**ZEAMMB73_Zm00001d049409 Aconitate hydratase in Zea mays**

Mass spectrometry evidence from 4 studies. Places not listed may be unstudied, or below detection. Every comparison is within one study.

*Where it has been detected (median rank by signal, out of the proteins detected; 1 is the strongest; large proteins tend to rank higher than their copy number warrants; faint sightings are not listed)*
- root (Zea mays with Herbaspirillum seropedicae)	#120 of 1000 (1 study)
- leaf	#190 of 1700 (1 study)
- callus	#250 of 1400 (1 study)
- embryo	#640 of 1700 (1 study)
- leaf (Zea mays with Bipolaris maydis)	#420 of 680 (1 study)

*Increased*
- callus induced in culture from immature zygotic embryos of maize Tuxpeño VS-535 vs immature zygotic embryos of maize Tuxpeño VS-535 | callus induced from immature embryo (one month) vs immature embryo | 3x (n=3)
- mature zygotic embryos of maize Tuxpeño VS-535 vs immature zygotic embryos of maize Tuxpeño VS-535 | mature embryo vs immature embryo | 2x (n=3)